**Saccharomyces cerevisiae KAP123 – Importin subunit beta-4**

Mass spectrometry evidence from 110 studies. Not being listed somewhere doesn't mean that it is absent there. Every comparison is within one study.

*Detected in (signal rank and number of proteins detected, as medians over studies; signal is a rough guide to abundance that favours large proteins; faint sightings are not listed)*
- meiotic cells | rank 180 of 2600 (1 study)
- cultured cells | rank 270 of 2800 (93 studies, middle half 150 to 380)
- colonies | rank 320 of 2500 (1 study)

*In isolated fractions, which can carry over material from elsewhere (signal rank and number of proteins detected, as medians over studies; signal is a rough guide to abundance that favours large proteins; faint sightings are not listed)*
- cultured cells, ribosomes | rank 58 of 1900 (1 study)
- cultured cells, insoluble fraction | rank 130 of 3000 (2 studies, 72 to 190)
- cultured cells, soluble fraction | rank 190 of 2200 (4 studies, 140 to 220)
- cultured cells, chromatin | rank 270 of 4300 (2 studies, 210 to 320)
- cultured cells, cytosol | rank 230 of 2600 (1 study)
- cultured cells, vacuoles | rank 160 of 1200 (2 studies)
- cultured cells, nucleus | rank 280 of 3400 (2 studies, 210 to 360)
- cultured cells, pellet fraction (high molecular weight complexes) | rank 170 of 830 (1 study)
- cultured cells, monosome fraction F1 | rank 210 of 1000 (1 study)
- cultured cells, polysome fraction F2 (disomes) | rank 200 of 920 (1 study)
- cultured cells, polysome fraction F3 | rank 190 of 840 (1 study)
- cultured cells, carbonate-washed membranes | rank 370 of 2900 (1 study)
- cultured cells, polysome fraction F4 | rank 200 of 810 (1 study)
- cultured cells, crude membranes | rank 520 of 3500 (1 study)
- cultured cells, 1,000 g pellet | rank 600 of 3900 (1 study)
- cultured cells, 6,000 g pellet | rank 610 of 4000 (1 study)
- cultured cells, 24,000 g pellet | rank 570 of 3400 (1 study)
- cultured cells, 12,000 g pellet | rank 580 of 3600 (1 study)
- cultured cells, 3,000 g pellet | rank 610 of 3900 (1 study)
- cultured cells, ER membranes, Rtn1 immunoisolation | rank 550 of 2300 (1 study)
- cultured cells, ER membranes, Elo3 immunoisolation | rank 600 of 2100 (1 study)
- cultured cells, mitochondria | rank 1100 of 4100 (1 study)

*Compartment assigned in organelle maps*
- cytosol | yeast cells

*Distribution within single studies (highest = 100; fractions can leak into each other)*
- fractions of cultured cells: whole 100, ER membranes, Rtn1 immunoisolation 61, carbonate-washed membranes 59, crude membranes 38
- fractions of cultured cells: 100 kDa filter retentate 100, 30 kDa filter retentate 29, 50 kDa filter retentate 27
- fractions of cultured cells: cytosol 100, 3,000 g pellet 37, 1,000 g pellet 34, 6,000 g pellet 33, down to 78,000 g pellet 10

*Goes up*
- 42 °C for 60 min vs 25 °C, Hsf1-depleted Msn2/4-deleted cells, in Saccharomyces cerevisiae cells: 1.7x (n=3)
- 2 h recovery vs YPE growth, wild type, in Saccharomyces cerevisiae cells: 1.8x (n=3)
- desiccated and rehydrated soluble fraction vs total lysate, in clarified lysate of Saccharomyces cerevisiae BY4742 cells from log-phase culture: 1.6x (n=3)

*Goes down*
- tunicamycin (4 h) vs untreated, in wild-type Saccharomyces cerevisiae cells grown in SCD medium: 1.8x (n=4)
- 2 ug/ml tunicamycin (3 h) vs untreated, in whole-cell homogenate of Saccharomyces cerevisiae (strain SSY122) cells grown in SCD medium: 1.6x (n=3)
- ethanol vs glucose as carbon source, wild type, in Saccharomyces cerevisiae cells: 1.6x (n=4)
- prior heat shock vs no heat shock, 1 h glucose starvation, in haploid Saccharomyces cerevisiae cells grown in SCD medium: 1.5x (n=4)

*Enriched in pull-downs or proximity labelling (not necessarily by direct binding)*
- GFP-Sgt1 pull-down vs GFP alone, after heat shock at 42 °C for 30 min, in anti-GFP pull-downs from Saccharomyces cerevisiae cells expressing GFP or GFP-Sgt1: 2.2x (n=4)
- wild-type uS5-FTP pull-down vs FTP alone, in FTP affinity purifications from Saccharomyces cerevisiae cells: quantified only in uS5 wild type (n=4)
- Tom6 wild-type trap-peptide pull-down vs cysteine-blocked control beads, in pull-downs with peptide-coupled SulfoLink beads from cytosolic fractions of Saccharomyces cerevisiae grown on glycerol medium: 3.7x (n=3)